## JEQ12_000460 – Quinone oxidoreductase in Ovis aries

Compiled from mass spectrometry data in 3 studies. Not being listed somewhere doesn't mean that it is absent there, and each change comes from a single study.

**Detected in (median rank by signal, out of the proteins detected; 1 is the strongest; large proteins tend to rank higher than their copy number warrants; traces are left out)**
liver  no. 180 of 4800 (1 study)
sperm  no. 330 of 580 (1 study)

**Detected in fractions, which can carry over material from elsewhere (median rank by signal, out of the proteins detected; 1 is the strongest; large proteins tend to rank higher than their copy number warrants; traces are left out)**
amniotic epithelial cells, microvesicle-depleted culture medium  no. 260 of 2100 (1 study)